== Glutamate dehydrogenase (gdhA), Bordetella pertussis [Q7VSN6] ==

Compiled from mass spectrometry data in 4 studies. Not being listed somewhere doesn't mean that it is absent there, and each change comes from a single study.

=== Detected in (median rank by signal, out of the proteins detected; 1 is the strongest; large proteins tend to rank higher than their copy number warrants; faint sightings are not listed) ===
* cultured cells  no. 200 of 1500 (4 studies, 39 to 540)

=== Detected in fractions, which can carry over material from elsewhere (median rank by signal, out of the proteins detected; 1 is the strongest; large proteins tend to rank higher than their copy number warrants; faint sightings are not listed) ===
* cultured cells, culture medium  no. 110 of 710 (1 study)

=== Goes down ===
* JN1 rplN 5'-UTR mutant vs wild type — Bordetella pertussis Tohama I bacterial cells grown in Stainer-Scholte medium — 2-fold (n=3)